**Garem2 (GRB2-associated and regulator of MAPK protein 2) in Mus musculus**

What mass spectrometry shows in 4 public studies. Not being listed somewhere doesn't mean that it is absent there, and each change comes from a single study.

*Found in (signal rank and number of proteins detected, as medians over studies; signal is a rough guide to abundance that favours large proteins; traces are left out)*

• astrocytes: no. 2800 of 5500 (1 study)
• hippocampus: no. 4000 of 7300 (1 study)
• spinal cord stem cell cultures: no. 4800 of 7700 (1 study)

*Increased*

• tirapazamine-resistant subline (kept in 5 µM tirapazamine) vs parental line — mouse MH22a hepatoma cells — 1.6x (n=3)